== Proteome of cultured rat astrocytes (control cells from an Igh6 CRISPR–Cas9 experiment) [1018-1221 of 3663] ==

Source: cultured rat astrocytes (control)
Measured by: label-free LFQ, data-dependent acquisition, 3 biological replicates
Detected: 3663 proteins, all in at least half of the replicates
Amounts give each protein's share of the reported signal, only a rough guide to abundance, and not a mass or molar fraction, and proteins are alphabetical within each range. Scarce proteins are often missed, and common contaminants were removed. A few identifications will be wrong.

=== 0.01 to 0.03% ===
Abcc1, Multidrug resistance-associated protein 1
Acadl, Long-chain specific acyl-CoA dehydrogenase, mitochondrial
Acadvl, Very long-chain specific acyl-CoA dehydrogenase, mitochondrial
Acbd3, Golgi resident protein GCP60
Acin1, Apoptotic chromatin condensation inducer in the nucleus
Add1, Alpha-adducin
Aifm1, Apoptosis-inducing factor 1, mitochondrial
Ankfy1, Rabankyrin-5
Ap1b1, AP-1 complex subunit beta-1
Ap1g1, AP-1 complex subunit gamma
Arhgef2, Rho guanine nucleotide exchange factor 2
Arpc3, Actin-related protein 2/3 complex subunit 3
Atox1, Copper transport protein ATOX1
Atp5mk, ATP synthase F(0) complex subunit k, mitochondrial
Atp5pf, ATP synthase peripheral stalk subunit F6, mitochondrial
Atp6v1a, V-type proton ATPase catalytic subunit A
Bcas2, Pre-mRNA-splicing factor SPF27
Bclaf1, Mitochondrial fission regulator 2
Birc6, Baculoviral IAP repeat-containing 6
Bzw1, eIF5-mimic protein 2
Cavin3, Caveolae-associated protein 3
Cbr3, Carbonyl reductase [NADPH] 3
Cdk2, Cyclin-dependent kinase 2
Cdv3, Protein CDV3 homolog
Chordc1, Cysteine and histidine-rich domain-containing protein 1
Cisd2, CDGSH iron sulfur domain 2
Cnbp, CCHC-type zinc finger nucleic acid binding protein
Col4a2, Collagen type IV alpha 2 chain
Cops3, COP9 signalosome complex subunit 3
Copz1, Coatomer subunit zeta
Cox5a, Cytochrome c oxidase subunit 5A, mitochondrial
Cox6c2/Cox6c1, Cytochrome c oxidase subunit 6C-2
Cox7a2, Cytochrome c oxidase subunit 7A2, mitochondrial
Cr1l, Complement component receptor 1-like protein
Ctsa
Dad1, Dolichyl-diphosphooligosaccharide--protein glycosyltransferase subunit DAD1
Ddah2, Putative hydrolase DDAH2
Ddx19b, RNA helicase
Ddx23, RNA helicase
Ddx46, Probable ATP-dependent RNA helicase DDX46
Dhfr, Dihydrofolate reductase
Dlst, Dihydrolipoyllysine-residue succinyltransferase component of 2-oxoglutarate dehydrogenase complex, mitochondrial
Echs1, Enoyl-CoA hydratase, mitochondrial
Edf1, Endothelial differentiation-related factor 1
Eea1, Early endosome antigen 1
Eif3j, Eukaryotic translation initiation factor 3 subunit J
Eif4e, Eukaryotic translation initiation factor 4E
Emb, Embigin
Eml2, Echinoderm microtubule-associated protein-like 2
Eno2, Gamma-enolase
Eno3, Beta-enolase
Eps15l1, Epidermal growth factor receptor substrate 15-like 1
Esd, S-formylglutathione hydrolase
Esyt2, Extended synaptotagmin-2
Fads2, Acyl-CoA 6-desaturase
Fam25a, Family with sequence similarity 25, member A
Fam98a, Protein FAM98A
Fanca, FA complementation group A
Farp1, FERM, ARHGEF and pleckstrin domain-containing protein 1
Fat1, Protocadherin
Fkbp15, Peptidyl-prolyl cis-trans isomerase
Fubp3, MAP2 RNA trans-acting protein 2
G3bp2, Ras GTPase-activating protein-binding protein 2
Galnt2, Polypeptide N-acetylgalactosaminyltransferase
Gatad2b, GATA zinc finger domain containing 2B
Gda, Guanine deaminase
Get3, ATPase Get3
Glod4, Glyoxalase domain-containing protein 4
Gmfb, Glia maturation factor beta
Gnas, Guanine nucleotide-binding protein G(s) subunit alpha isoforms short
Gns, N-acetylglucosamine-6-sulfatase
Golga2, Golgin subfamily A member 2
Gorasp2, Golgi reassembly-stacking protein 2
Grpel1, GrpE protein homolog 1, mitochondrial
Gss, Glutathione synthetase
Hmox1, Heme oxygenase 1
Hnrnpr, Heterogeneous nuclear ribonucleoprotein Q
Hnrnpul1, Heterogeneous nuclear ribonucleoprotein U-like 1
Hp1bp3, Heterochromatin protein 1-binding protein 3
Hsd17b12, Very-long-chain 3-oxoacyl-CoA reductase
Hspa14, Heat shock 70 kDa protein 14
Hspa1b/Hspa1a, Heat shock 70 kDa protein 1B
Iqgap3, IQ motif containing GTPase activating protein 3
Itga5, Integrin subunit alpha 5
Itpa, Inosine triphosphate pyrophosphatase
Jpt2, Jupiter microtubule associated homolog 2
Kif15, Kinesin-like protein KIF15
Lasp1, LIM and SH3 domain protein 1
Lpp, Lipoma-preferred partner homolog
Lrrc40, Leucine rich repeat containing 40
Lsm3, U6 snRNA-associated Sm-like protein LSm3
Lss, Lanosterol synthase
M6pr, Cation-dependent mannose-6-phosphate receptor
Map2k1, Dual specificity mitogen-activated protein kinase kinase 1
Mcts1, Malignant T-cell-amplified sequence 1
Me1, NADP-dependent malic enzyme
Me2, Malic enzyme
Mesd, LRP chaperone MESD
Metap1, Methionine aminopeptidase 1
Metap2, Methionine aminopeptidase 2
Minpp1, Multiple inositol polyphosphate phosphatase 1
Mki67, Marker of proliferation Ki-67
Mmp14, Matrix metalloproteinase-14
Mprip, Myosin phosphatase Rho-interacting protein
Msh2, DNA mismatch repair protein Msh2
Msh6, DNA mismatch repair protein
Mvd, Diphosphomevalonate decarboxylase
Myg1, MYG1 exonuclease
Naa50, N-alpha-acetyltransferase 50
Ncaph, Condensin complex subunit 2
Ndufa9, NADH dehydrogenase [ubiquinone] 1 alpha subcomplex subunit 9, mitochondrial
Ndufs3, NADH dehydrogenase [ubiquinone] iron-sulfur protein 3, mitochondrial
Ndufv1, NADH dehydrogenase [ubiquinone] flavoprotein 1, mitochondrial
Nedd8, Ubiquitin-like protein NEDD8
Nop2, Nucleolar protein 1
Npc2, NPC intracellular cholesterol transporter 2
Nploc4, Nuclear protein localization protein 4 homolog
Npr3, Atrial natriuretic peptide receptor 3
Nqo1, NAD(P)H dehydrogenase [quinone] 1
Nrdc, Nardilysin
Nsdhl, Sterol-4-alpha-carboxylate 3-dehydrogenase, decarboxylating
Nsf, Vesicle-fusing ATPase
Nudt5, ADP-sugar pyrophosphatase
Nup133, Nuclear pore complex protein Nup133
Nup62, Nuclear pore glycoprotein p62
Nup98, Nuclear pore complex protein Nup98-Nup96
Pak1, Serine/threonine-protein kinase PAK 1
Papss1, Bifunctional 3'-phosphoadenosine 5'-phosphosulfate synthase 1
Pdcl3, Phosducin-like protein 3
Pds5a, Sister chromatid cohesion protein PDS5 homolog A
Pdxdc1, Pyridoxal-dependent decarboxylase domain-containing protein 1
Picalm, Phosphatidylinositol-binding clathrin assembly protein
Plcb3, 1-phosphatidylinositol 4,5-bisphosphate phosphodiesterase beta-3
Pld3, 5'-3' exonuclease PLD3
Plrg1, Pleiotropic regulator 1
Pold1, DNA polymerase delta catalytic subunit
Poldip3, Polymerase delta-interacting protein 3
Polr2b, DNA-directed RNA polymerase
Ppfibp1, PPFIA binding protein 1
Ppp2r4, Serine/threonine-protein phosphatase 2A activator
Ppp2r5d, Serine/threonine-protein phosphatase 2A 56 kDa regulatory subunit
Prkra, Interferon-inducible double-stranded RNA-dependent protein kinase activator A
Prpf4, U4/U6 small nuclear ribonucleoprotein Prp4
Psmb4, Proteasome subunit beta type-4
Psmd9, 26S proteasome non-ATPase regulatory subunit 9
Ptms, Parathymosin
Pycr3, Pyrroline-5-carboxylate reductase 3
Rdx, Radixin
Rfc5, Replication factor C subunit 5
Rhog, Rho-related GTP-binding protein RhoG
Rprd1b, Regulation of nuclear pre-mRNA domain-containing protein
Rps26, Small ribosomal subunit protein eS26
Sacm1l, Phosphatidylinositol-3-phosphatase SAC1
Safb, Scaffold attachment factor B1
Samm50, Sorting and assembly machinery component 50 homolog
Sart1, U4/U6.U5 tri-snRNP-associated protein 1
Sart3, Spliceosome associated factor 3, U4/U6 recycling protein
Sdhb, Succinate dehydrogenase [ubiquinone] iron-sulfur subunit, mitochondrial
Sec11a, Signal peptidase complex catalytic subunit SEC11A
Sec23b, Protein transport protein SEC23
Sec23ip, SEC23-interacting protein
Sf1, Splicing factor 1
Sfxn3, Sideroflexin-3
Sgta, Small glutamine-rich tetratricopeptide repeat-containing protein alpha
Slk, STE20-like serine/threonine-protein kinase
Smchd1, Structural maintenance of chromosomes flexible hinge domain containing 1
Smu1, WD40 repeat-containing protein SMU1
Snrpa, U1 small nuclear ribonucleoprotein A
Snx1, Sorting nexin-1
Snx3, Sorting nexin-3
Snx6, Sorting nexin
Son, Protein SON
Sord, Sorbitol dehydrogenase
Sri, LOC683667 protein
Stub1, E3 ubiquitin-protein ligase CHIP
Stx12, Syntaxin-12
Sucla2, Succinyl-CoA ligase subunit beta
Sun2, Sad1 and UNC84 domain containing 2
Sypl1
Tcea1, Transcription elongation factor A protein 1
Tfrc, Transferrin receptor protein 1
Thoc2, THO complex subunit 2
Timm50, Mitochondrial import inner membrane translocase subunit TIM50
Tmem33, Transmembrane protein 33
Tmod3
Trip12, E3 ubiquitin-protein ligase TRIP12
Ttc39b, Tetratricopeptide repeat protein 39B
Ttll12, Tubulin tyrosine ligase like 12
Tuba4a, Tubulin alpha-4A chain
Twf1, Twinfilin-1
Uba3, NEDD8-activating enzyme E1 catalytic subunit
Ubqln2, Ubiquilin 2
Ubxn1, UBX domain-containing protein 1
Uchl1, Ubiquitin carboxyl-terminal hydrolase isozyme L1
Uchl3, Ubiquitin carboxyl-terminal hydrolase isozyme L3
Usp7, Ubiquitin carboxyl-terminal hydrolase 7
Utrn, Utrophin
Vapb, Vesicle-associated membrane protein-associated protein B
Vasp, Vasodilator-stimulated phosphoprotein
Vps29, Vacuolar protein sorting-associated protein 29
Vwa5a, von Willebrand factor A domain-containing protein 5A
Wdr77, Methylosome protein WDR77
Xpo5, Exportin-5
Ywhab, 14-3-3 protein beta/alpha